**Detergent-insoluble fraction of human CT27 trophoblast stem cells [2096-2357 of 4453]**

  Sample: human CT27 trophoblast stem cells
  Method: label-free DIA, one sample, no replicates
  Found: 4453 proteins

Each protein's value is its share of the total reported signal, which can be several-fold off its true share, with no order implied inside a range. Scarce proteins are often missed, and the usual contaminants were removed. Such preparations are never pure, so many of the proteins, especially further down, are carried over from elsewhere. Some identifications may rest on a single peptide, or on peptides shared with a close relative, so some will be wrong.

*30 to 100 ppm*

| gene | protein id | description |
| --- | --- | --- |
| AARS1 | P49588 | Alanine--tRNA ligase, cytoplasmic |
| ACTR5 | Q9H9F9 | Actin-related protein 5 |
| AK6 | Q9Y3D8 | Adenylate kinase isoenzyme 6 |
| ARHGAP10 | A1A4S6 | Rho GTPase-activating protein 10 |
| ARHGAP21 | Q5T5U3 | Rho GTPase-activating protein 21 |
| ASF1A | Q9Y294 | Histone chaperone ASF1A |
| ATL2 | Q8NHH9 | Atlastin-2 |
| BCAT1 | P54687 | Branched-chain-amino-acid aminotransferase, cytosolic |
| BCORL1 | Q5H9F3 | BCL-6 corepressor-like protein 1 |
| CHORDC1 | Q9UHD1 | Cysteine and histidine-rich domain-containing protein 1 |
| CLASRP | Q8N2M8 | CLK4-associating serine/arginine rich protein |
| COA3 | Q9Y2R0 | Cytochrome c oxidase assembly factor 3 homolog, mitochondrial |
| CSNK1E | P49674 | Casein kinase I isoform epsilon |
| CSRP2 | Q16527 | Cysteine and glycine-rich protein 2 |
| DHX38 | Q92620 | Pre-mRNA-splicing factor ATP-dependent RNA helicase PRP16 |
| EIF3B | P55884 | Eukaryotic translation initiation factor 3 subunit B |
| EPN3 | Q9H201 | Epsin-3 |
| FAM98B | Q52LJ0 | Protein FAM98B |
| GALNT2 | Q10471 | Polypeptide N-acetylgalactosaminyltransferase 2 |
| GRB2 | P62993 | Growth factor receptor-bound protein 2 |
| ITSN2 | Q9NZM3 | Intersectin-2 |
| KIF20A | O95235 | Kinesin-like protein KIF20A |
| LMAN1 | P49257 | Protein ERGIC-53 |
| MAZ | P56270 | Myc-associated zinc finger protein |
| METAP2 | P50579 | Methionine aminopeptidase 2 |
| MRPL17 | Q9NRX2 | Large ribosomal subunit protein bL17m |
| MRPS33 | Q9Y291 | Small ribosomal subunit protein mS33 |
| MSH6 | P52701 | DNA mismatch repair protein Msh6 |
| NCAPH | Q15003 | Condensin complex subunit 2 |
| NDUFB7 | P17568 | NADH dehydrogenase [ubiquinone] 1 beta subcomplex subunit 7 |
| NES | P48681 | Nestin |
| NMES1 | Q9C002 | Normal mucosa of esophagus-specific gene 1 protein |
| ORC2 | Q13416 | Origin recognition complex subunit 2 |
| PRC1 | O43663 | Protein regulator of cytokinesis 1 |
| PRRC2A | P48634 | Protein PRRC2A |
| PSMA1 | P25786 | Proteasome subunit alpha type-1 |
| RAB11FIP1 | Q6WKZ4 | Rab11 family-interacting protein 1 |
| RAB31 | Q13636 | Ras-related protein Rab-31 |
| SCAF11 | Q99590 | Protein SCAF11 |
| SEC13 | P55735 | Protein SEC13 homolog |
| SMC6 | Q96SB8 | Structural maintenance of chromosomes protein 6 |
| TAF1 | P21675 | Transcription initiation factor TFIID subunit 1 |
| TMSB10 | P63313 | Thymosin beta-10 |
| TMX1 | Q9H3N1 | Thioredoxin-related transmembrane protein 1 |
| VIM | P08670 | Vimentin |
| ZNF217 | O75362 | Zinc finger protein 217 |

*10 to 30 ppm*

| symbol | protein id | protein name |
| --- | --- | --- |
| ACADM | P11310 | Medium-chain specific acyl-CoA dehydrogenase, mitochondrial |
| ACP1 | P24666 | Low molecular weight phosphotyrosine protein phosphatase |
| ACSF3 | Q4G176 | Malonate--CoA ligase ACSF3, mitochondrial |
| ACTC1 | P68032 | Actin, alpha cardiac muscle 1 |
| ADAMTSL4 | Q6UY14 | ADAMTS-like protein 4 |
| ADGRL2 | O95490 | Adhesion G protein-coupled receptor L2 |
| ADNP2 | Q6IQ32 | Activity-dependent neuroprotector homeobox protein 2 |
| AFG3L2 | Q9Y4W6 | Mitochondrial inner membrane m-AAA protease component AFG3L2 |
| AGO1 | Q9UL18 | Protein argonaute-1 |
| AGPS | O00116 | Alkyldihydroxyacetonephosphate synthase, peroxisomal |
| APOBEC3C | Q9NRW3 | DNA dC->dU-editing enzyme APOBEC-3C |
| ARCN1 | P48444 | Coatomer subunit delta |
| ARHGAP32 | A7KAX9 | Rho GTPase-activating protein 32 |
| ATAD2 | Q6PL18 | ATPase family AAA domain-containing protein 2 |
| ATP2B4 | P23634 | Plasma membrane calcium-transporting ATPase 4 |
| ATP5IF1 | Q9UII2 | ATPase inhibitor, mitochondrial |
| BABAM2 | Q9NXR7 | BRISC and BRCA1-A complex member 2 |
| BCKDHB | P21953 | 2-oxoisovalerate dehydrogenase subunit beta, mitochondrial |
| BUB3 | O43684 | Mitotic checkpoint protein BUB3 |
| CACYBP | Q9HB71 | Calcyclin-binding protein |
| CAPNS1 | P04632 | Calpain small subunit 1 |
| CCDC167 | Q9P0B6 | Coiled-coil domain-containing protein 167 |
| CDCA2 | Q69YH5 | Cell division cycle-associated protein 2 |
| CDH5 | P33151 | Cadherin-5 |
| CEBPA | P49715 | CCAAT/enhancer-binding protein alpha |
| CENPC | Q03188 | Centromere protein C |
| CHCHD6 | Q9BRQ6 | MICOS complex subunit MIC25 |
| CHD8 | Q9HCK8 | Chromodomain-helicase-DNA-binding protein 8 |
| CHMP5 | Q9NZZ3 | Charged multivesicular body protein 5 |
| COL18A1 | P39060 | Collagen alpha-1(XVIII) chain |
| COMTD1 | Q86VU5 | Catechol O-methyltransferase domain-containing protein 1 |
| COTL1 | Q14019 | Coactosin-like protein |
| CRTAP | O75718 | Cartilage-associated protein |
| DAAM1 | Q9Y4D1 | Disheveled-associated activator of morphogenesis 1 |
| DCBLD1 | Q8N8Z6 | Discoidin, CUB and LCCL domain-containing protein 1 |
| DCTN1 | Q14203 | Dynactin subunit 1 |
| DHX33 | Q9H6R0 | ATP-dependent RNA helicase DHX33 |
| DHX36 | Q9H2U1 | ATP-dependent DNA/RNA helicase DHX36 |
| DLG3 | Q92796 | Disks large homolog 3 |
| DNAJB1 | P25685 | DnaJ homolog subfamily B member 1 |
| DNAJB4 | Q9UDY4 | DnaJ homolog subfamily B member 4 |
| DNM2 | P50570 | Dynamin-2 |
| DYNC1H1 | Q14204 | Cytoplasmic dynein 1 heavy chain 1 |
| ECI1 | P42126 | Enoyl-CoA delta isomerase 1, mitochondrial |
| EHD2 | Q9NZN4 | EH domain-containing protein 2 |
| EIF3F | O00303 | Eukaryotic translation initiation factor 3 subunit F |
| ELF2 | Q15723 | ETS-related transcription factor Elf-2 |
| EMC4 | Q5J8M3 | ER membrane protein complex subunit 4 |
| ENDOG | Q14249 | Endonuclease G, mitochondrial |
| ENSA | O43768 | Alpha-endosulfine |
| EPB41L2 | O43491 | Band 4.1-like protein 2 |
| EPS15 | P42566 | Epidermal growth factor receptor substrate 15 |
| EPS8 | Q12929 | Epidermal growth factor receptor kinase substrate 8 |
| ESRRA | P11474 | Steroid hormone receptor ERR1 |
| ETF1 | P62495 | Eukaryotic peptide chain release factor subunit 1 |
| EXOSC4 | Q9NPD3 | Exosome complex component RRP41 |
| EXOSC9 | Q06265 | Exosome complex component RRP45 |
| EXPH5 | Q8NEV8 | Exophilin-5 |
| FABP7 | O15540 | Fatty acid-binding protein, brain |
| FHOD1 | Q9Y613 | FH1/FH2 domain-containing protein 1 |
| FMNL2 | Q96PY5 | Formin-like protein 2 |
| GAK | O14976 | Cyclin-G-associated kinase |
| GATD3 | P0DPI2 | Glutamine amidotransferase-like class 1 domain-containing protein 3, mitochondrial |
| GDPD3 | Q7L5L3 | Lysophospholipase D GDPD3 |
| GLE1 | Q53GS7 | mRNA export factor GLE1 |
| GMPS | P49915 | GMP synthase [glutamine-hydrolyzing] |
| GPI | P06744 | Glucose-6-phosphate isomerase |
| GPX8 | Q8TED1 | Probable glutathione peroxidase 8 |
| GSK3B | P49841 | Glycogen synthase kinase-3 beta |
| GSR | P00390 | Glutathione reductase, mitochondrial |
| GTF2E1 | P29083 | General transcription factor IIE subunit 1 |
| GUF1 | Q8N442 | Translation factor GUF1, mitochondrial |
| HARS1 | P12081 | Histidine--tRNA ligase, cytoplasmic |
| HMGN5 | P82970 | High mobility group nucleosome-binding domain-containing protein 5 |
| HNRNPLL | Q8WVV9 | Heterogeneous nuclear ribonucleoprotein L-like |
| HSD17B7 | P56937 | 3-keto-steroid reductase/17-beta-hydroxysteroid dehydrogenase 7 |
| HSDL2 | Q6YN16 | Hydroxysteroid dehydrogenase-like protein 2 |
| IFI30 | P13284 | Gamma-interferon-inducible lysosomal thiol reductase |
| INTS1 | Q8N201 | Integrator complex subunit 1 |
| INTS13 | Q9NVM9 | Integrator complex subunit 13 |
| IPO5 | O00410 | Importin-5 |
| ITGA2 | P17301 | Integrin alpha-2 |
| ITSN1 | Q15811 | Intersectin-1 |
| JADE3 | Q92613 | Protein Jade-3 |
| JSRP1 | Q96MG2 | Junctional sarcoplasmic reticulum protein 1 |
| KIAA1671 | Q9BY89 | Uncharacterized protein KIAA1671 |
| LMAN2 | Q12907 | Vesicular integral-membrane protein VIP36 |
| LONP2 | Q86WA8 | Lon protease homolog 2, peroxisomal |
| MAGI1 | Q96QZ7 | Membrane-associated guanylate kinase, WW and PDZ domain-containing protein 1 |
| MAP1S | Q66K74 | Microtubule-associated protein 1S |
| MAPK1 | P28482 | Mitogen-activated protein kinase 1 |
| MCCC2 | Q9HCC0 | Methylcrotonoyl-CoA carboxylase beta chain, mitochondrial |
| MCM3 | P25205 | DNA replication licensing factor MCM3 |
| MCM3AP | O60318 | Germinal-center associated nuclear protein |
| MEAF6 | Q9HAF1 | Chromatin modification-related protein MEAF6 |
| MECP2 | P51608 | Methyl-CpG-binding protein 2 |
| MEN1 | O00255 | Menin |
| MFN1 | Q8IWA4 | Mitofusin-1 |
| MIEF1 | L0R8F8 | Mitochondrial ribosome and complex I assembly factor AltMIEF1 |
| MIPEP | Q99797 | Mitochondrial intermediate peptidase |
| MIS12 | Q9H081 | Protein MIS12 homolog |
| MLEC | Q14165 | Malectin |
| MLLT1 | Q03111 | Protein ENL |
| MPDZ | O75970 | Multiple PDZ domain protein |
| MRPS6 | P82932 | Small ribosomal subunit protein bS6m |
| MTA1 | Q13330 | Metastasis-associated protein MTA1 |
| NAA10 | P41227 | N-alpha-acetyltransferase 10 |
| NCOR1 | O75376 | Nuclear receptor corepressor 1 |
| NDE1 | Q9NXR1 | Nuclear distribution protein nudE homolog 1 |
| NDUFS5 | O43920 | NADH dehydrogenase [ubiquinone] iron-sulfur protein 5 |
| NELFA | Q9H3P2 | Negative elongation factor A |
| NFRKB | Q6P4R8 | Nuclear factor related to kappa-B-binding protein |
| NOMO1 | Q15155 | BOS complex subunit NOMO1 |
| NRF1 | Q16656 | Nuclear respiratory factor 1 |
| NRP2 | O60462 | Neuropilin-2 |
| NUCB2 | P80303 | Nucleobindin-2 |
| NUCKS1 | Q9H1E3 | Nuclear ubiquitous casein and cyclin-dependent kinase substrate 1 |
| NUP133 | Q8WUM0 | Nuclear pore complex protein Nup133 |
| OGT | O15294 | UDP-N-acetylglucosamine--peptide N-acetylglucosaminyltransferase 110 kDa subunit |
| PACSIN2 | Q9UNF0 | Protein kinase C and casein kinase substrate in neurons protein 2 |
| PAK4 | O96013 | Serine/threonine-protein kinase PAK 4 |
| PAK6 | Q9NQU5 | Serine/threonine-protein kinase PAK 6 |
| PALLD | Q8WX93 | Palladin |
| PALM3 | A6NDB9 | Paralemmin-3 |
| PARN | O95453 | Poly(A)-specific ribonuclease PARN |
| PFDN2 | Q9UHV9 | Prefoldin subunit 2 |
| PFDN6 | O15212 | Prefoldin subunit 6 |
| PIN4 | Q9Y237 | Peptidyl-prolyl cis-trans isomerase NIMA-interacting 4 |
| PIP5K1C | O60331 | Phosphatidylinositol 4-phosphate 5-kinase type-1 gamma |
| POFUT1 | Q9H488 | GDP-fucose protein O-fucosyltransferase 1 |
| POLR1B | Q9H9Y6 | DNA-directed RNA polymerase I subunit RPA2 |
| POLR2I | P36954 | DNA-directed RNA polymerase II subunit RPB9 |
| POP5 | Q969H6 | Ribonuclease P/MRP protein subunit POP5 |
| PPA1 | Q15181 | Inorganic pyrophosphatase |
| PPP6C | O00743 | Serine/threonine-protein phosphatase 6 catalytic subunit |
| PRRC2C | Q9Y520 | Protein PRRC2C |
| PSMD11 | O00231 | 26S proteasome non-ATPase regulatory subunit 11 |
| PSMD2 | Q13200 | 26S proteasome non-ATPase regulatory subunit 2 |
| PSME3 | P61289 | Proteasome activator complex subunit 3 |
| PTCD1 | O75127 | Pentatricopeptide repeat-containing protein 1, mitochondrial |
| PXDN | Q92626 | Peroxidasin homolog |
| PYCR1 | P32322 | Pyrroline-5-carboxylate reductase 1, mitochondrial |
| PYCR2 | Q96C36 | Pyrroline-5-carboxylate reductase 2 |
| QPCTL | Q9NXS2 | Glutaminyl-peptide cyclotransferase-like protein |
| RAB3D | O95716 | Ras-related protein Rab-3D |
| RACK1 | P63244 | Small ribosomal subunit protein RACK1 |
| RAMAC | Q9BTL3 | RNA guanine-N7 methyltransferase activating subunit |
| RBMXL1 | Q96E39 | RNA binding motif protein, X-linked-like-1 |
| REEP5 | Q00765 | Receptor expression-enhancing protein 5 |
| RFC5 | P40937 | Replication factor C subunit 5 |
| RMND1 | Q9NWS8 | Required for meiotic nuclear division protein 1 homolog |
| RNH1 | P13489 | Ribonuclease inhibitor |
| RNMT | O43148 | mRNA cap guanine-N(7) methyltransferase |
| RPL18A | Q02543 | Large ribosomal subunit protein eL20 |
| RPL28 | P46779 | Large ribosomal subunit protein eL28 |
| RSRC1 | Q96IZ7 | Serine/Arginine-related protein 53 |
| SCAF1 | Q9H7N4 | Splicing factor, arginine/serine-rich 19 |
| SCAF8 | Q9UPN6 | SR-related and CTD-associated factor 8 |
| SCAMP3 | O14828 | Secretory carrier-associated membrane protein 3 |
| SCOC | Q9UIL1 | Short coiled-coil protein |
| SDE2 | Q6IQ49 | Splicing regulator SDE2 |
| SEL1L | Q9UBV2 | Protein sel-1 homolog 1 |
| SIRT7 | Q9NRC8 | NAD-dependent protein deacetylase sirtuin-7 |
| SKP1 | P63208 | S-phase kinase-associated protein 1 |
| SLC25A12 | O75746 | Electrogenic aspartate/glutamate antiporter SLC25A12, mitochondrial |
| SLC35E1 | Q96K37 | Solute carrier family 35 member E1 |
| SLC44A2 | Q8IWA5 | Choline transporter-like protein 2 |
| SLC4A2 | P04920 | Anion exchange protein 2 |
| SLC9A1 | P19634 | Sodium/hydrogen exchanger 1 |
| SNTB2 | Q13425 | Beta-2-syntrophin |
| SPIN1 | Q9Y657 | Spindlin-1 |
| SPTY2D1 | Q68D10 | Protein SPT2 homolog |
| SRP72 | O76094 | Signal recognition particle subunit SRP72 |
| STAU2 | Q9NUL3 | Double-stranded RNA-binding protein Staufen homolog 2 |
| STK3 | Q13188 | Serine/threonine-protein kinase 3 |
| STX8 | Q9UNK0 | Syntaxin-8 |
| SUCLA2 | Q9P2R7 | Succinate--CoA ligase [ADP-forming] subunit beta, mitochondrial |
| SUCLG2 | Q96I99 | Succinate--CoA ligase [GDP-forming] subunit beta, mitochondrial |
| SUGP1 | Q8IWZ8 | SURP and G-patch domain-containing protein 1 |
| SUGT1 | Q9Y2Z0 | Protein SGT1 homolog |
| SYMPK | Q92797 | Symplekin |
| TAF12 | Q16514 | Transcription initiation factor TFIID subunit 12 |
| TAF8 | Q7Z7C8 | Transcription initiation factor TFIID subunit 8 |
| TCF12 | Q99081 | Transcription factor 12 |
| TCF7L2 | Q9NQB0 | Transcription factor 7-like 2 |
| TENT2 | Q6PIY7 | Poly(A) RNA polymerase GLD2 |
| TES | Q9UGI8 | Testin |
| TIA1 | P31483 | Cytotoxic granule associated RNA binding protein TIA1 |
| TINAGL1 | Q9GZM7 | Tubulointerstitial nephritis antigen-like |
| TM9SF4 | Q92544 | Transmembrane 9 superfamily member 4 |
| TMEM237 | Q96Q45 | Transmembrane protein 237 |
| TMEM258 | P61165 | Dolichyl-diphosphooligosaccharide--protein glycosyltransferase subunit TMEM258 |
| TOP3A | Q13472 | DNA topoisomerase 3-alpha |
| TOX4 | O94842 | TOX high mobility group box family member 4 |
| TPT1 | P13693 | Translationally-controlled tumor protein |
| TRIAP1 | O43715 | TP53-regulated inhibitor of apoptosis 1 |
| TSPO | P30536 | Translocator protein |
| TSPYL1 | Q9H0U9 | Testis-specific Y-encoded-like protein 1 |
| TSR1 | Q2NL82 | Pre-rRNA-processing protein TSR1 homolog |
| TTF2 | Q9UNY4 | Transcription termination factor 2 |
| TWNK | Q96RR1 | Twinkle mtDNA helicase |
| UBE2G2 | P60604 | Ubiquitin-conjugating enzyme E2 G2 |
| UBR5 | O95071 | E3 ubiquitin-protein ligase UBR5 |
| UGGT1 | Q9NYU2 | UDP-glucose:glycoprotein glucosyltransferase 1 |
| UNC45A | Q9H3U1 | Protein unc-45 homolog A |
| USP14 | P54578 | Ubiquitin carboxyl-terminal hydrolase 14 |
| VEZF1 | Q14119 | Vascular endothelial zinc finger 1 |
| WDR20 | Q8TBZ3 | WD repeat-containing protein 20 |
| WDR5 | P61964 | WD repeat-containing protein 5 |
| ZBTB7B | O15156 | Zinc finger and BTB domain-containing protein 7B |
| ZDHHC5 | Q9C0B5 | Palmitoyltransferase ZDHHC5 |
| ZNF106 | Q9H2Y7 | Zinc finger protein 106 |
| ZNF280C | Q8ND82 | Zinc finger protein 280C |
| ZNF524 | Q96C55 | Zinc finger protein 524 |
| ZNF787 | Q6DD87 | Zinc finger protein 787 |
| ZNF800 | Q2TB10 | Zinc finger protein 800 |